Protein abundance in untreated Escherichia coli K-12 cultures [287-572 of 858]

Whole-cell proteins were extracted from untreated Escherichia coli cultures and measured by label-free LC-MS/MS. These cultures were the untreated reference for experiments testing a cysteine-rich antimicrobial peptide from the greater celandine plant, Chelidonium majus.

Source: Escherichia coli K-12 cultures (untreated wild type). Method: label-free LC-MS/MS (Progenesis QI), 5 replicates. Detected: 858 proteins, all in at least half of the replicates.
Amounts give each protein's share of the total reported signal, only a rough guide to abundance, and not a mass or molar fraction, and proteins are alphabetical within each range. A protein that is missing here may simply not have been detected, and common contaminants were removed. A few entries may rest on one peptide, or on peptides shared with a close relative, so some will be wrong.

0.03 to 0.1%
acnA (Aconitate hydratase A); acrA (Multidrug efflux pump subunit AcrA); adhE (Bifunctional aldehyde-alcohol dehydrogenase AdhE); aer (Aerotaxis receptor); ahpF (Alkyl hydroperoxide reductase subunit F); arcA (Aerobic respiration control protein ArcA); argS (Arginine--tRNA ligase); aroK (Shikimate kinase 1); aspS (Aspartate--tRNA ligase); bamA (Outer membrane protein assembly factor BamA); bamC (Outer membrane protein assembly factor BamC); bcp (Peroxiredoxin Bcp); betB (Betaine aldehyde dehydrogenase); can (Carbonic anhydrase 2); clpA (ATP-dependent Clp protease ATP-binding subunit ClpA); cpxR (Transcriptional regulatory protein CpxR); crl (Sigma factor-binding protein Crl); cspD (Cold shock-like protein CspD); cydB (Cytochrome bd-I ubiquinol oxidase subunit 2); dctA (Aerobic C4-dicarboxylate transport protein); dnaJ (Chaperone protein DnaJ); dppA (Dipeptide-binding protein); dsbA (Thiol:disulfide interchange protein DsbA).
eda (KHG/KDPG aldolase); elbB (Glyoxalase ElbB); erpA (Iron-sulfur cluster insertion protein ErpA); etp (Low molecular weight protein-tyrosine-phosphatase Etp); fabH (Beta-ketoacyl-[acyl-carrier-protein] synthase III); fadB (Fatty acid oxidation complex subunit alpha); fbaB (Fructose-bisphosphate aldolase class 1); folE (GTP cyclohydrolase 1); frdA (Fumarate reductase flavoprotein subunit); ftsH (ATP-dependent zinc metalloprotease FtsH); fucU (L-fucose mutarotase); fumC (Fumarate hydratase class II); fur (Ferric uptake regulation protein); galE (UDP-glucose 4-epimerase); galF (UTP--glucose-1-phosphate uridylyltransferase); galK (Galactokinase); galM (Aldose 1-epimerase); ghrB (Glyoxylate/hydroxypyruvate reductase B); glcB (Malate synthase G); glmM (Phosphoglucosamine mutase); glnA (Glutamine synthetase); glnB (Nitrogen regulatory protein P-II 1); glnS (Glutamine--tRNA ligase).
glyS (Glycine--tRNA ligase beta subunit); grxB (Glutaredoxin 2); grxC (Glutaredoxin 3); gstB (Glutathione S-transferase GstB); guaB (Inosine-5'-monophosphate dehydrogenase); guaC (GMP reductase); gyrA (DNA gyrase subunit A); gyrB (DNA gyrase subunit B); hcxB (Hydroxycarboxylate dehydrogenase B); hdhA (7alpha-hydroxysteroid dehydrogenase); hflC (Modulator of FtsH protease HflC); hflK (Modulator of FtsH protease HflK); hinT (Purine nucleoside phosphoramidase); hisI (Histidine biosynthesis bifunctional protein HisIE); hisS (Histidine--tRNA ligase); hldD (ADP-L-glycero-D-manno-heptose-6-epimerase); hldE (Bifunctional protein HldE); hslV (ATP-dependent protease subunit HslV); htpX (Protease HtpX); hxpB (Hexitol phosphatase B); ileS (Isoleucine--tRNA ligase); ilvB (Acetolactate synthase isozyme 1 large subunit); infA (Translation initiation factor IF-1).
intA (Prophage integrase IntA); iscR (HTH-type transcriptional regulator IscR); iscU (Iron-sulfur cluster assembly scaffold protein IscU); lepA (Elongation factor 4); leuS (Leucine--tRNA ligase); lhr (Lhr helicase/uracil glycosylase); lon (Lon protease); luxS (S-ribosylhomocysteine lyase); maeA (NAD-dependent malic enzyme); manB (Phosphomannomutase); maoP (Macrodomain Ori protein); map (Methionine aminopeptidase); mglA (Galactose/methyl galactoside import ATP-binding protein MglA); miaB (tRNA-2-methylthio-N(6)-dimethylallyladenosine synthase); minE (Cell division topological specificity factor); modA (Molybdate-binding protein ModA); mreB (Cell shape-determining protein MreB); mscM (Miniconductance mechanosensitive channel MscM); mtnN (5'-methylthioadenosine/S-adenosylhomocysteine nucleosidase); mtr (Tryptophan-specific transport protein); murA (UDP-N-acetylglucosamine 1-carboxyvinyltransferase); nagE (PTS system N-acetylglucosamine-specific EIICBA component); nfsB (Oxygen-insensitive NAD(P)H nitroreductase).
nfuA (Fe/S biogenesis protein NfuA); nrdA (Ribonucleoside-diphosphate reductase 1 subunit alpha); nuoB (NADH-quinone oxidoreductase subunit B); nuoF (NADH-quinone oxidoreductase subunit F); nuoG (NADH-quinone oxidoreductase subunit G); nusA (Transcription termination/antitermination protein NusA); nusG (Transcription termination/antitermination protein NusG); oppF (Oligopeptide transport ATP-binding protein OppF); panC (Pantothenate synthetase); pepA (Cytosol aminopeptidase); pepB (Peptidase B); pepN (Aminopeptidase N); pgm (Phosphoglucomutase); pheS (Phenylalanine--tRNA ligase alpha subunit); phoA (Alkaline phosphatase); pntA (NAD(P) transhydrogenase subunit alpha); pntB (NAD(P) transhydrogenase subunit beta); ppa (Inorganic pyrophosphatase); pstS (Phosphate-binding protein PstS); ptsG (PTS system glucose-specific EIICB component); ptsI (Phosphoenolpyruvate-protein phosphotransferase); purD (Phosphoribosylamine--glycine ligase); purT (Formate-dependent phosphoribosylglycinamide formyltransferase).
pyrG (CTP synthase); rcsB (Transcriptional regulatory protein RcsB); rhlB (ATP-dependent RNA helicase RhlB); rho (Transcription termination factor Rho); ribB (3,4-dihydroxy-2-butanone 4-phosphate synthase); rlmI (Ribosomal RNA large subunit methyltransferase I); rnk (Regulator of nucleoside diphosphate kinase); rpiA (Ribose-5-phosphate isomerase A); rsd (Regulator of sigma D); sdaA (L-serine dehydratase 1); sdaC (Serine transporter SdaC); selD (Selenide, water dikinase); sodA (Superoxide dismutase [Mn]); speA (Biosynthetic arginine decarboxylase); sseA (3-mercaptopyruvate sulfurtransferase); tdcE (PFL-like enzyme TdcE); thiB (Thiamine-binding periplasmic protein); thrC (Threonine synthase); tyrS (Tyrosine--tRNA ligase); udp (Uridine phosphorylase); uvrB (UvrABC system protein B); yaeH (UPF0325 protein YaeH); ybaB (Nucleoid-associated protein YbaB).
ybcY (Putative uncharacterized protein YbcY); ybdL (Methionine aminotransferase); ybeD (UPF0250 protein YbeD); ybgI (GTP cyclohydrolase 1 type 2 homolog); yceI (Protein YceI); yciI (Protein YciI); ydeN (Uncharacterized sulfatase YdeN); ydgH (Protein YdgH); ydjA (Putative NAD(P)H nitroreductase YdjA); ydjJ (Uncharacterized zinc-type alcohol dehydrogenase-like protein YdjJ); yeaD (Putative glucose-6-phosphate 1-epimerase); yebC (Probable transcriptional regulatory protein YebC); yedF (Putative sulfur carrier protein YedF); yfaZ (Outer membrane protein YfaZ); yfbU (UPF0304 protein YfbU); yfiF (Uncharacterized tRNA/rRNA methyltransferase YfiF); ygiN (Probable quinol monooxygenase YgiN); yjeI (Uncharacterized protein YjeI); ymgD (Uncharacterized protein YmgD); yoaB (RutC family protein YoaB); yrdA (Protein YrdA); zwf (Glucose-6-phosphate 1-dehydrogenase).

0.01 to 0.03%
aceB (Malate synthase A); actP (Cation/acetate symporter ActP); acuI (Probable acrylyl-CoA reductase AcuI); agp (Glucose-1-phosphatase); ansB (L-asparaginase 2); apt (Adenine phosphoribosyltransferase); aroG (Phospho-2-dehydro-3-deoxyheptonate aldolase, Phe-sensitive); asnA (Aspartate--ammonia ligase); bglA (6-phospho-beta-glucosidase BglA); bipA (Large ribosomal subunit assembly factor BipA); bolA (DNA-binding transcriptional regulator BolA); clpX (ATP-dependent Clp protease ATP-binding subunit ClpX); cnoX (Chaperedoxin); cpdB (2',3'-cyclic-nucleotide 2'-phosphodiesterase/3'-nucleotidase); cysD (Sulfate adenylyltransferase subunit 2); cysI (Sulfite reductase [NADPH] hemoprotein beta-component); cysJ (Sulfite reductase [NADPH] flavoprotein alpha-component); cysN (Sulfate adenylyltransferase subunit 1); cysP (Thiosulfate-binding protein); cysS (Cysteine--tRNA ligase); dacA (D-alanyl-D-alanine carboxypeptidase DacA); dacC (D-alanyl-D-alanine carboxypeptidase DacC); damX (Cell division protein DamX); dcuA (C4-dicarboxylate transporter DcuA); degQ (Periplasmic pH-dependent serine endoprotease DegQ); deoB (Phosphopentomutase); dgoR (Galactonate operon transcriptional repressor); djlA (Co-chaperone protein DjlA); dolP (Outer membrane lipoprotein DolP); entB (Enterobactin synthase component B).
entF (Enterobactin synthase component F); fadA (3-ketoacyl-CoA thiolase FadA); fadE (Acyl-coenzyme A dehydrogenase); fkpB (FKBP-type 16 kDa peptidyl-prolyl cis-trans isomerase); frdC (Fumarate reductase subunit C); garR (2-hydroxy-3-oxopropionate reductase); glgA (Glycogen synthase); glnQ (Glutamine transport ATP-binding protein GlnQ); glxK (Glycerate 3-kinase); glyQ (Glycine--tRNA ligase alpha subunit); gor (Glutathione reductase); gshB (Glutathione synthetase); hchA (Protein/nucleic acid deglycase 1); hisA (1-(5-phosphoribosyl)-5-[(5-phosphoribosylamino)methylideneamino] imidazole-4-carboxamide isomerase); hisD (Histidinol dehydrogenase); hisH (Imidazole glycerol phosphate synthase subunit HisH); hisJ (Histidine-binding periplasmic protein); hpt (Hypoxanthine phosphoribosyltransferase); hslO (33 kDa chaperonin); ilvN (Acetolactate synthase isozyme 1 small subunit); ivy (Inhibitor of vertebrate lysozyme); ldhA (D-lactate dehydrogenase); lpoB (Penicillin-binding protein activator LpoB); lpxA (Acyl-[acyl-carrier-protein]--UDP-N-acetylglucosamine O-acyltransferase); lysU (Lysine--tRNA ligase, heat inducible); malP (Maltodextrin phosphorylase); mdoD (Glucans biosynthesis protein D); metG (Methionine--tRNA ligase); mlaC (Intermembrane phospholipid transport system binding protein MlaC); mlaD (Intermembrane phospholipid transport system binding protein MlaD).
mprA (Transcriptional repressor MprA); msrB (Peptide methionine sulfoxide reductase MsrB); nadE (NH(3)-dependent NAD(+) synthetase); nagD (Ribonucleotide monophosphatase NagD); nrdB (Ribonucleoside-diphosphate reductase 1 subunit beta); nuoA (NADH-quinone oxidoreductase subunit A); nuoI (NADH-quinone oxidoreductase subunit I); nupC (Nucleoside permease NupC); nusB (Transcription antitermination protein NusB); oppD (Oligopeptide transport ATP-binding protein OppD); osmE (Osmotically-inducible putative lipoprotein OsmE); panB (3-methyl-2-oxobutanoate hydroxymethyltransferase); pdxJ (Pyridoxine 5'-phosphate synthase); pepQ (Xaa-Pro dipeptidase); pfkA (ATP-dependent 6-phosphofructokinase isozyme 1); pflD (Probable dehydratase PflD); pgi (Glucose-6-phosphate isomerase); pgl (6-phosphogluconolactonase); prfB (Peptide chain release factor RF2); prlC (Oligopeptidase A); prmB (Ribosomal protein uL3 glutamine methyltransferase); proC (Pyrroline-5-carboxylate reductase); proQ (RNA chaperone ProQ); purR (HTH-type transcriptional repressor PurR); pyrC (Dihydroorotase); rapA (RNA polymerase-associated protein RapA); rapZ (RNase adapter protein RapZ); recQ (ATP-dependent DNA helicase RecQ); rimM (Ribosome maturation factor RimM); rne (Ribonuclease E).
rpe (Ribulose-phosphate 3-epimerase); rraA (Regulator of ribonuclease activity A); rraB (Regulator of ribonuclease activity B); secA (Protein translocase subunit SecA); secY (Protein translocase subunit SecY); seqA (Negative modulator of initiation of replication); solA (N-methyl-L-tryptophan oxidase); tatA (Sec-independent protein translocase protein TatA); tcyJ (L-cystine-binding protein TcyJ); thiC (Phosphomethylpyrimidine synthase); thiE (Thiamine-phosphate synthase); thiF (Sulfur carrier protein ThiS adenylyltransferase); thiG (Thiazole synthase); ucpA (Oxidoreductase UcpA); usg (USG-1 protein); valS (Valine--tRNA ligase); wzc (Tyrosine-protein kinase wzc); ybhC (Putative acyl-CoA thioester hydrolase YbhC); ybiS (Probable L,D-transpeptidase YbiS); ybjD (Uncharacterized protein YbjD); ycaO (Ribosomal protein S12 methylthiotransferase accessory factor YcaO); yciK (Uncharacterized oxidoreductase YciK); yciN (Protein YciN); ydfG (NADP-dependent 3-hydroxy acid dehydrogenase YdfG); yedD (Uncharacterized lipoprotein YedD); yeiP (Elongation factor P-like protein); yejK (Nucleoid-associated protein YejK); yfcZ (UPF0381 protein YfcZ); yffB (Protein YffB); yfgM (Ancillary SecYEG translocon subunit).
ygfK (Putative oxidoreductase YgfK); yggX (Probable Fe(2+)-trafficking protein); yibN (Uncharacterized protein YibN); yidC (Membrane protein insertase YidC); yjcH (Inner membrane protein YjcH); yqjD (Uncharacterized protein YqjD).